Title: guaC (GMP reductase), Escherichia coli

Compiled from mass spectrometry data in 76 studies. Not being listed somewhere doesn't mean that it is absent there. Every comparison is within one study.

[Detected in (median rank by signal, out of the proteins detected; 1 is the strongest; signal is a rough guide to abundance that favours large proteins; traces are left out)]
- cultured cells (Escherichia coli with Escherichia virus T7) [no. 460 of 2700 (1 study)]
- biofilm [no. 440 of 2100 (2 studies, 320 to 570)]
- cultured cells [no. 540 of 1600 (64 studies, middle half 420 to 690)]
- cultured cells (Escherichia coli with Escherichia phage hildybeyeler) [no. 830 of 2400 (1 study)]
- adhered cells [no. 560 of 1000 (1 study)]
- cultured cells (Escherichia coli with Eggerthella lenta) [no. 690 of 1300 (1 study)]
- cultured cells (Escherichia coli with Piromyces finnis) [no. 1100 of 1600 (1 study)]
- SNU-C5 cells (Homo sapiens with Escherichia coli) [no. 5500 of 9100 (1 study)]

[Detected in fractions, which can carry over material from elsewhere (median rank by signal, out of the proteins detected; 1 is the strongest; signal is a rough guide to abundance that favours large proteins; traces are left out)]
- cultured cells, soluble high molecular weight fraction [no. 150 of 1800 (1 study)]
- cultured cells, soluble fraction [no. 270 of 2100 (1 study)]
- cultured cells, protein aggregates [no. 370 of 2400 (1 study)]
- cultured cells, insoluble fraction [no. 460 of 2100 (1 study)]
- culture medium (Escherichia phage lambda with Escherichia coli) [no. 430 of 1500 (1 study)]

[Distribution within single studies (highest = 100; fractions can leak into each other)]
- fractions of cultured cells: membrane vesicles, gradient fraction 8 100, membrane vesicles 98, membrane vesicles, gradient fraction 10 87, membrane vesicles, gradient fraction 11 81, down to membrane vesicles, gradient fraction 3 51

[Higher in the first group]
- Escherichia coli W3110 Δrha cells carrying a rhamnose-inducible expression vector, grown in LB; periplasmic hGH production (OmpA signal peptide) vs empty vector: 1.6× (n=3)
- Escherichia coli cells grown in M9 minimal medium; glucose plus casamino acids vs glucose only, strain LY177: 1.6× (n=3)
- Escherichia coli BW25113 cells grown in Mueller Hinton broth, exponential phase; tolC ybjP double deletion vs wild type, exponential phase: 1.8× (n=3)
- Escherichia coli BW25113 cells grown in Mueller Hinton broth, stationary phase; tolC ybjP double deletion vs wild type, stationary phase: 1.6× (n=3)

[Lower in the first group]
- Escherichia coli BW25113 cultures carrying the pMW118 vector; CP4-57 prophage deletion vs wild type, both with pMW118 vector: 1.5× (n=3)
- Escherichia coli MG1655 cultures; CP4-57 prophage deletion vs wild type, mid-log in LB: 1.7× (n=3)
- Escherichia coli K-12 cells; editing-deficient IleRS vs wild-type IleRS, both with clpB deletion and valine added: 1.6× (n=4)
- Escherichia coli K-12 cells; valine added vs no addition, editing-deficient IleRS with clpB deletion: 1.6× (n=4)
- Escherichia coli K-12 cells; valine added vs no addition, editing-deficient IleRS: 1.5× (n=4)
- Escherichia coli clinical strain B36 cells; human serum vs RPMI medium, 2 h: 2.1× (n=6)
- Escherichia coli clinical strain MS14384 cells; human serum vs RPMI medium, 2 h: 2.4× (n=6)
- Escherichia coli clinical strain MS14387 cells; human serum vs RPMI medium, 2 h: 1.9× (n=6)
- Escherichia coli K-12 cells growing in LB; 90 min outgrowth vs stationary phase (0 min): 2.3× (n=2)
- Escherichia coli MG1655 cultures grown to mid-log phase; rpoB H526Y mutant vs wild type: 1.7× (n=3)
- Escherichia coli K-12 MG1655 cells grown in Gutnick minimal medium and nitrogen-starved for 24 h; sdsR deletion vs wild type: 1.7× (n=3)
- Escherichia coli ATCC 25922 grown to early stationary phase in Mueller-Hinton broth; nitroxoline-resistant mutant M10 vs wild type: 1.5× (n=4)
- Escherichia coli BW25113 cells grown anaerobically in LB with nitrate; mnmA deletion vs wild type: 1.8× (n=3)
- soluble fraction of E. coli delta metC cells grown in minimal medium to stationary phase; Resc4 expression vs natural metC expression: 2× (n=3)

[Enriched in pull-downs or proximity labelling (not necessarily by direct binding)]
- probe-labelled Escherichia coli K-12 cells, avidin pull-down; probe A-PM-P2 50 µM vs DMSO: 3.4× (n=4)
- Escherichia coli cultures labelled with lipoic acid probe and enriched on avidin beads; probe 1 (100 µM) vs DMSO: 2.4× (n=4)